Proximity partners of focal adhesion kinase (FAK) in mouse pancreatic fibroblasts by BioID

Immortalised mouse pancreatic fibroblasts (im-PSC-C2) expressed focal adhesion kinase (FAK, gene Ptk2) fused to the promiscuous biotin ligase BirA*. They were grown on tissue-culture plastic to form integrin adhesions and then given biotin, which marks proteins close to the bait. Biotinylated proteins were captured on streptavidin and compared with those from cells expressing BirA* alone. FAK is a tyrosine kinase recruited to integrin adhesion complexes, where it signals downstream of matrix engagement.

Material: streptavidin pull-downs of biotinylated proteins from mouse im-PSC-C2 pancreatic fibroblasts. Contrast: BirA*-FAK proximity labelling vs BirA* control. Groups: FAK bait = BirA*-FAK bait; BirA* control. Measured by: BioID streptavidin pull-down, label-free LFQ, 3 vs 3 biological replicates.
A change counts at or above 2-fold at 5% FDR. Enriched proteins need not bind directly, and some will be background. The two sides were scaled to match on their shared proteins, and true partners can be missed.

Of 297 proteins tested, 16 were enriched.

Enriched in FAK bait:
Peak1 – Inactive tyrosine-protein kinase PEAK1: 51x, 3/3 agree, q=6e-05
Tns3 – Tensin-3: 23x, 3/3 agree, q=0.02
Kank2 – KN motif and ankyrin repeat domain-containing protein 2: 13x, 3/3 agree, q=0.0002
Lpp – Lipoma-preferred partner homolog: 4x, 3/3 agree, q=0.0009
Limd1 – LIM domain-containing protein 1: 2.2x, 3/3 agree, q=0.01
Zyx – Zyxin: 2.2x, 3/3 agree, q=0.03
Ankrd17 – Ankyrin repeat domain-containing protein 17: 2.1x, 3/3 agree, q=0.01

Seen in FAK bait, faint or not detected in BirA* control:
Pxn – Paxillin: 3/3 replicates
Asap1 – Arf-GAP with SH3 domain, ANK repeat and PH domain-containing protein 1: 3/3 replicates
Tns1 – Tensin-1: 3/3 replicates
Bcar1 – Breast cancer anti-estrogen resistance protein 1: 3/3 replicates
Ptpn12 – Tyrosine-protein phosphatase non-receptor type 12: 3/3 replicates
Ptk2 – Focal adhesion kinase 1: 3/3 replicates
Ptk2b – Protein-tyrosine kinase 2-beta: 3/3 replicates
Nck1 – SH2/SH3 adapter protein Nck1: 3/3 replicates
Srp68 – Signal recognition particle subunit SRP68: 3/3 replicates

FAK itself, paxillin, p130Cas (Bcar1), the phosphatase PTPN12 and tensin-1 were detected only with the FAK bait, matching FAK's known binding partners in focal adhesions. Tensin-3, PEAK1 and KANK2, proteins of fibrillar and peripheral adhesions, are among the most strongly enriched. These are proximity enrichments over a BirA*-only background, not measures of abundance.